**swi1 – Mating-type switching protein swi1, Schizosaccharomyces pombe [Q9UUM2]**

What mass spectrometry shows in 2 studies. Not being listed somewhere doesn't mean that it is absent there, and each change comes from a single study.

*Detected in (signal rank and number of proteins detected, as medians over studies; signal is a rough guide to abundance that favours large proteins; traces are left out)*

• cultured cells	no. 1500 of 2400 (1 study)

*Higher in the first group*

• fission yeast p41-nmt1:slp1 cells grown in EMM | thiamine (4 h, slp1 repression) vs 0 h | 1.6× (n=4)

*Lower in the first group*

• Schizosaccharomyces pombe whole-cell lysates | phosphate-free medium for 24 h vs before starvation | 1.4×